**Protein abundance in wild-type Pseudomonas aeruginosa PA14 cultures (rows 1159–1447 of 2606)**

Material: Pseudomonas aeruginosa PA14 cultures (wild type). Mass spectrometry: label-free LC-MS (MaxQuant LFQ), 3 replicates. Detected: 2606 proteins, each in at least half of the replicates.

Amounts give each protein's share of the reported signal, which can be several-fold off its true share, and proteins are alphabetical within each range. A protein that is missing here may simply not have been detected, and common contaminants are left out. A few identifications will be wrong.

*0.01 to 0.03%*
{"id": "astE", "description": "Succinylglutamate desuccinylase"}
{"id": "ccmE", "description": "Cytochrome c-type biogenesis protein CcmE"}
{"id": "coaX", "description": "Type III pantothenate kinase"}
{"id": "dapE", "description": "Succinyl-diaminopimelate desuccinylase"}
{"id": "dppA5", "description": "Probable di/tripeptide-binding protein 5"}
{"id": "dppC", "description": "Di/tripeptide transport system permease protein DppC"}
{"id": "erpA", "description": "Iron-sulfur cluster insertion protein ErpA"}
{"id": "hldD", "description": "ADP-L-glycero-D-manno-heptose-6-epimerase"}
{"id": "hslO", "description": "33 kDa chaperonin"}
{"id": "ispF", "description": "2-C-methyl-D-erythritol 2,4-cyclodiphosphate synthase"}
{"id": "kdsB", "description": "3-deoxy-manno-octulosonate cytidylyltransferase"}
{"id": "leuD", "description": "3-isopropylmalate dehydratase small subunit"}
{"id": "lexA", "description": "LexA repressor"}
{"id": "lipB", "description": "Octanoyltransferase"}
{"id": "metN2", "description": "Methionine import ATP-binding protein MetN 2"}
{"id": "minC", "description": "Probable septum site-determining protein MinC"}
{"id": "mnmC", "description": "tRNA 5-methylaminomethyl-2-thiouridine biosynthesis bifunctional protein MnmC"}
{"id": "mtnC", "description": "Enolase-phosphatase E1"}
{"id": "murG", "description": "UDP-N-acetylglucosamine--N-acetylmuramyl-(pentapeptide) pyrophosphoryl-undecaprenol N-acetylglucosamine transferase"}
{"id": "mutL", "description": "DNA mismatch repair protein MutL"}
{"id": "napA", "description": "Periplasmic nitrate reductase"}
{"id": "opgH", "description": "Glucans biosynthesis glucosyltransferase H"}
{"id": "PA14_00060", "description": "Putative acyltransferase"}
{"id": "PA14_00120", "description": "Putative 2-OH-lauroyltransferase"}
{"id": "PA14_00200", "description": ""}
{"id": "PA14_00450", "description": ""}
{"id": "PA14_01550", "description": "Putative lipoprotein"}
{"id": "PA14_02200", "description": ""}
{"id": "PA14_03090", "description": "Putative CBS domain"}
{"id": "PA14_03480", "description": "Putative transcriptional regulator, GntR family"}
{"id": "PA14_03950", "description": ""}
{"id": "PA14_03980", "description": "Putative penicillin amidase"}
{"id": "PA14_04380", "description": "Histidinol-phosphatase"}
{"id": "PA14_04580", "description": ""}
{"id": "PA14_04870", "description": "Putative peptidase"}
{"id": "PA14_05340", "description": ""}
{"id": "PA14_06310", "description": "Glycine cleavage system transcriptional repressor"}
{"id": "PA14_06480", "description": "Putative hydrolase"}
{"id": "PA14_06660", "description": ""}
{"id": "PA14_06700", "description": ""}
{"id": "PA14_06870", "description": ""}
{"id": "PA14_07030", "description": "Putative cytochrome c"}
{"id": "PA14_07260", "description": "Methyltransferase type 11 domain-containing protein"}
{"id": "PA14_07310", "description": "Putative hydrolase"}
{"id": "PA14_07450", "description": "Fido domain-containing protein"}
{"id": "PA14_07650", "description": ""}
{"id": "PA14_07740", "description": ""}
{"id": "PA14_07790", "description": "Putative nucleotidyltransferase"}
{"id": "PA14_07940", "description": ""}
{"id": "PA14_07960", "description": ""}
{"id": "PA14_08090", "description": ""}
{"id": "PA14_08380", "description": "Putative redox protein"}
{"id": "PA14_09195", "description": ""}
{"id": "PA14_09300", "description": ""}
{"id": "PA14_09380", "description": "Putative transporter"}
{"id": "PA14_09580", "description": "Nitronate monooxygenase"}
{"id": "PA14_10530", "description": "Putative transcriptional regulator, GntR family"}
{"id": "PA14_10700", "description": "histidine kinase"}
{"id": "PA14_10730", "description": "Pyrimidine/purine nucleotide 5'-monophosphate nucleosidase"}
{"id": "PA14_11130", "description": "Putative short chain dehydrogenase"}
{"id": "PA14_11250", "description": "dTDP-4-dehydrorhamnose reductase"}
{"id": "PA14_11260", "description": "Putative NAD-dependent epimerase"}
{"id": "PA14_11420", "description": ""}
{"id": "PA14_11560", "description": ""}
{"id": "PA14_12200", "description": ""}
{"id": "PA14_12300", "description": "Magnesium and cobalt efflux protein CorC"}
{"id": "PA14_12770", "description": "TIGR03862 family flavoprotein"}
{"id": "PA14_12870", "description": ""}
{"id": "PA14_12980", "description": "Possible membrane protein"}
{"id": "PA14_13000", "description": "Probable transcriptional regulator"}
{"id": "PA14_13650", "description": "Putative sugar phosphatase"}
{"id": "PA14_13730", "description": ""}
{"id": "PA14_13740", "description": ""}
{"id": "PA14_13780", "description": ""}
{"id": "PA14_13800", "description": ""}
{"id": "PA14_14010", "description": "Putative amino acid oxidase"}
{"id": "PA14_14370", "description": "Putative ABC-transporter ATP-binding component"}
{"id": "PA14_14500", "description": ""}
{"id": "PA14_14850", "description": ""}
{"id": "PA14_14940", "description": ""}
{"id": "PA14_14975", "description": "DUF937 domain-containing protein"}
{"id": "PA14_15100", "description": "Putative peptidase"}
{"id": "PA14_15120", "description": "Putative membrane or periplasmic protein"}
{"id": "PA14_15460", "description": ""}
{"id": "PA14_15480", "description": ""}
{"id": "PA14_15860", "description": "Putative NUDIX hydrolase"}
{"id": "PA14_16210", "description": "YaeQ family protein"}
{"id": "PA14_16360", "description": "Putative oxidase"}
{"id": "PA14_16430", "description": ""}
{"id": "PA14_16660", "description": ""}
{"id": "PA14_16690", "description": ""}
{"id": "PA14_16790", "description": "Putative transcriptional regulator, tetR family"}
{"id": "PA14_16970", "description": "Putative arsenate reductase, glutaredoxin family"}
{"id": "PA14_17110", "description": ""}
{"id": "PA14_17410", "description": "S-formylglutathione hydrolase"}
{"id": "PA14_17610", "description": ""}
{"id": "PA14_18230", "description": ""}
{"id": "PA14_18260", "description": ""}
{"id": "PA14_18670", "description": ""}
{"id": "PA14_18880", "description": ""}
{"id": "PA14_19140", "description": ""}
{"id": "PA14_19290", "description": ""}
{"id": "PA14_19410", "description": "Polyphosphate kinase-2-related domain-containing protein"}
{"id": "PA14_19490", "description": ""}
{"id": "PA14_20150", "description": ""}
{"id": "PA14_20580", "description": ""}
{"id": "PA14_20770", "description": "STAS-domain containing protein PA14_20770"}
{"id": "PA14_20850", "description": ""}
{"id": "PA14_20920", "description": "Class I SAM-dependent methyltransferase"}
{"id": "PA14_21400", "description": ""}
{"id": "PA14_22780", "description": ""}
{"id": "PA14_22860", "description": "Putative transcriptional regulator"}
{"id": "PA14_22870", "description": "Uncharacterized protein"}
{"id": "PA14_23360", "description": ""}
{"id": "PA14_23510", "description": ""}
{"id": "PA14_23880", "description": ""}
{"id": "PA14_24290", "description": ""}
{"id": "PA14_24700", "description": "DUF469 domain-containing protein"}
{"id": "PA14_24740", "description": "Uncharacterized protein"}
{"id": "PA14_24910", "description": ""}
{"id": "PA14_25130", "description": "PasA protein"}
{"id": "PA14_25180", "description": ""}
{"id": "PA14_25430", "description": ""}
{"id": "PA14_26350", "description": "Putative metallo-beta-lactamase family protein"}
{"id": "PA14_26540", "description": "Solute-binding protein family 3/N-terminal domain-containing protein"}
{"id": "PA14_26700", "description": "Putative acyl-CoA dehydrogenase"}
{"id": "PA14_27180", "description": ""}
{"id": "PA14_27220", "description": ""}
{"id": "PA14_27570", "description": "Putative GAF domain-containing protein"}
{"id": "PA14_27770", "description": ""}
{"id": "PA14_27950", "description": "Putative anti-anti-sigma factor"}
{"id": "PA14_28180", "description": ""}
{"id": "PA14_29020", "description": ""}
{"id": "PA14_29980", "description": ""}
{"id": "PA14_31650", "description": ""}
{"id": "PA14_31680", "description": "Translocation and assembly module subunit TamA"}
{"id": "PA14_31850", "description": "Putative protease"}
{"id": "PA14_34640", "description": ""}
{"id": "PA14_34820", "description": "Putative regulatory protein"}
{"id": "PA14_35270", "description": "Putative cytochrome c"}
{"id": "PA14_35540", "description": ""}
{"id": "PA14_35780", "description": "Ferritin-like domain-containing protein"}
{"id": "PA14_35830", "description": ""}
{"id": "PA14_36200", "description": "Putative binding protein component of ABC transporter"}
{"id": "PA14_36290", "description": ""}
{"id": "PA14_38395", "description": "Resistance-Nodulation-Cell Division (RND) multidrug efflux membrane fusion protein"}
{"id": "PA14_38490", "description": ""}
{"id": "PA14_38530", "description": ""}
{"id": "PA14_38590", "description": ""}
{"id": "PA14_38690", "description": ""}
{"id": "PA14_39300", "description": ""}
{"id": "PA14_40200", "description": "Putative exported oxidoreductase"}
{"id": "PA14_40560", "description": "DUF3509 domain-containing protein"}
{"id": "PA14_40780", "description": "DUF934 domain-containing protein"}
{"id": "PA14_40840", "description": ""}
{"id": "PA14_40880", "description": "Putative aminoglycoside phosphotransferase"}
{"id": "PA14_40980", "description": "Putative Enoyl-CoA hydratase"}
{"id": "PA14_41080", "description": "Hydroxyacylglutathione hydrolase"}
{"id": "PA14_41150", "description": "Putative permease of ABC transporter"}
{"id": "PA14_41420", "description": "Band 7 domain-containing protein"}
{"id": "PA14_41730", "description": "ATP-grasp domain-containing protein"}
{"id": "PA14_41830", "description": ""}
{"id": "PA14_41870", "description": ""}
{"id": "PA14_41920", "description": ""}
{"id": "PA14_41930", "description": "Putative acetyltransferase"}
{"id": "PA14_42450", "description": ""}
{"id": "PA14_43110", "description": "Putative glutathione S-transferase"}
{"id": "PA14_43130", "description": "Putative aminotransferase"}
{"id": "PA14_43190", "description": "Probable oxidoreductase"}
{"id": "PA14_44050", "description": ""}
{"id": "PA14_44340", "description": ""}
{"id": "PA14_44430", "description": "FixH family protein"}
{"id": "PA14_44620", "description": "Nucleoid-associated protein PA14_44620"}
{"id": "PA14_44650", "description": "Uncharacterized protein"}
{"id": "PA14_44680", "description": ""}
{"id": "PA14_44820", "description": "5-hydroxyisourate hydrolase"}
{"id": "PA14_45300", "description": ""}
{"id": "PA14_45310", "description": ""}
{"id": "PA14_45950", "description": ""}
{"id": "PA14_47330", "description": ""}
{"id": "PA14_47360", "description": "Putative oligopeptidase"}
{"id": "PA14_47460", "description": ""}
{"id": "PA14_48115", "description": ""}
{"id": "PA14_48160", "description": "histidine kinase"}
{"id": "PA14_48520", "description": ""}
{"id": "PA14_48760", "description": ""}
{"id": "PA14_50250", "description": ""}
{"id": "PA14_50550", "description": ""}
{"id": "PA14_50880", "description": "Probable outer membrane protein"}
{"id": "PA14_51990", "description": ""}
{"id": "PA14_52020", "description": "DUF2066 domain-containing protein"}
{"id": "PA14_52160", "description": ""}
{"id": "PA14_52260", "description": ""}
{"id": "PA14_52610", "description": "Low specificity L-threonine aldolase"}
{"id": "PA14_53110", "description": "Probable oxidoreductase"}
{"id": "PA14_53230", "description": "Probable oxidoreductase"}
{"id": "PA14_53260", "description": "Tryptophan synthase beta chain-like PALP domain-containing protein"}
{"id": "PA14_53300", "description": "Thioredoxin peroxidase"}
{"id": "PA14_54620", "description": "methylmalonate-semialdehyde dehydrogenase (CoA acylating)"}
{"id": "PA14_54630", "description": "Cyclohexane-1-carbonyl-CoA dehydrogenase"}
{"id": "PA14_55650", "description": ""}
{"id": "PA14_55670", "description": ""}
{"id": "PA14_55770", "description": ""}
{"id": "PA14_56010", "description": ""}
{"id": "PA14_56540", "description": "Putative flavoprotein"}
{"id": "PA14_56550", "description": "Acyl-CoA dehydrogenase"}
{"id": "PA14_57425", "description": ""}
{"id": "PA14_57470", "description": ""}
{"id": "PA14_57650", "description": ""}
{"id": "PA14_57780", "description": ""}
{"id": "PA14_58060", "description": ""}
{"id": "PA14_58130", "description": ""}
{"id": "PA14_58230", "description": "DUF2135 domain-containing protein"}
{"id": "PA14_58270", "description": "DUF2138 domain-containing protein"}
{"id": "PA14_58550", "description": ""}
{"id": "PA14_58750", "description": ""}
{"id": "PA14_58780", "description": ""}
{"id": "PA14_59050", "description": "Nucleoid-associated protein PA14_59050"}
{"id": "PA14_59845", "description": "DUF2845 domain-containing protein"}
{"id": "PA14_60210", "description": ""}
{"id": "PA14_60260", "description": ""}
{"id": "PA14_60920", "description": "Putative cobalamin synthesis protein/P47K family protein"}
{"id": "PA14_61210", "description": ""}
{"id": "PA14_61300", "description": "Putative methyl-accepting chemotaxis protein (MCP)"}
{"id": "PA14_61720", "description": "Tetratricopeptide repeat protein"}
{"id": "PA14_61980", "description": "Chromosome partitioning protein"}
{"id": "PA14_62200", "description": ""}
{"id": "PA14_62400", "description": ""}
{"id": "PA14_62420", "description": "Putative zinc metallopeptidase"}
{"id": "PA14_62480", "description": ""}
{"id": "PA14_63250", "description": ""}
{"id": "PA14_63270", "description": "Putative short-chain dehydrogenase"}
{"id": "PA14_63370", "description": "Putative glycine cleavage system H protein"}
{"id": "PA14_64000", "description": "Putative translation initiation factor SUI1"}
{"id": "PA14_64090", "description": ""}
{"id": "PA14_65110", "description": ""}
{"id": "PA14_65540", "description": ""}
{"id": "PA14_66090", "description": "Putative toluene tolerance protein"}
{"id": "PA14_66110", "description": "Putative glycosyl transferase"}
{"id": "PA14_66220", "description": ""}
{"id": "PA14_66580", "description": "Putative Type II secretory pathway protein"}
{"id": "PA14_66650", "description": ""}
{"id": "PA14_66760", "description": "Putative cell division protein"}
{"id": "PA14_66990", "description": "Ribosomal RNA small subunit methyltransferase E"}
{"id": "PA14_68250", "description": "Probable two-component response regulator"}
{"id": "PA14_68380", "description": ""}
{"id": "PA14_68770", "description": ""}
{"id": "PA14_68820", "description": ""}
{"id": "PA14_69140", "description": ""}
{"id": "PA14_69220", "description": ""}
{"id": "PA14_69340", "description": "Probable ATP-binding protein YheS"}
{"id": "PA14_69980", "description": "Putative transcriptional regulator"}
{"id": "PA14_70080", "description": ""}
{"id": "PA14_70390", "description": ""}
{"id": "PA14_70440", "description": ""}
{"id": "PA14_70470", "description": ""}
{"id": "PA14_70490", "description": "Putative lipoprotein"}
{"id": "PA14_70750", "description": ""}
{"id": "PA14_70810", "description": ""}
{"id": "PA14_71800", "description": ""}
{"id": "PA14_71840", "description": "Outer membrane assembly lipoprotein YfiO"}
{"id": "PA14_71870", "description": ""}
{"id": "PA14_71990", "description": ""}
{"id": "PA14_72050", "description": "Methyltransferase type 11 domain-containing protein"}
{"id": "PA14_72560", "description": ""}
{"id": "PA14_73120", "description": "Putative periplasmic transport protein"}
{"id": "pcm", "description": "Protein-L-isoaspartate O-methyltransferase"}
{"id": "pdxH", "description": "Pyridoxine/pyridoxamine 5'-phosphate oxidase"}
{"id": "pilY1", "description": "Type IV pilus biogenesis factor PilY1"}
{"id": "plsB", "description": "Glycerol-3-phosphate acyltransferase"}
{"id": "potA", "description": "Spermidine/putrescine import ATP-binding protein PotA"}
{"id": "prmA", "description": "Ribosomal protein L11 methyltransferase"}
{"id": "pth", "description": "Peptidyl-tRNA hydrolase"}
{"id": "queA", "description": "S-adenosylmethionine:tRNA ribosyltransferase-isomerase"}
{"id": "ribA", "description": "GTP cyclohydrolase-2"}
{"id": "rimK", "description": "Probable alpha-L-glutamate ligase"}
{"id": "rimO", "description": "Ribosomal protein uS12 methylthiotransferase RimO"}
{"id": "rnc", "description": "Ribonuclease 3"}
{"id": "rnt", "description": "Ribonuclease T"}
{"id": "rpoZ", "description": "DNA-directed RNA polymerase subunit omega"}
{"id": "rppH", "description": "RNA pyrophosphohydrolase"}
{"id": "ruvA", "description": "Holliday junction branch migration complex subunit RuvA"}
{"id": "ruvB", "description": "Holliday junction branch migration complex subunit RuvB"}
{"id": "thiE", "description": "Thiamine-phosphate synthase"}
{"id": "thrB", "description": "Homoserine kinase"}
{"id": "tmk", "description": "Thymidylate kinase"}
{"id": "trmJ", "description": "tRNA (cytidine/uridine/adenosine-2'-O-)-methyltransferase TrmJ"}
{"id": "ubiB", "description": "Probable protein kinase UbiB"}
{"id": "ubiC", "description": "Probable chorismate pyruvate-lyase"}